Neurospora crassa NCU07690 Methylenetetrahydrofolate reductase 1 [Q7S830]

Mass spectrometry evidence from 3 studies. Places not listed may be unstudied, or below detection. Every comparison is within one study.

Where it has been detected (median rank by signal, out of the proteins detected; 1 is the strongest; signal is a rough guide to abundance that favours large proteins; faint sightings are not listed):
- cultured cells [#340 of 3200 (2 studies, 160 to 520)]
- mycelium [#400 of 3600 (1 study)]
- conidia [#1800 of 3600 (1 study)]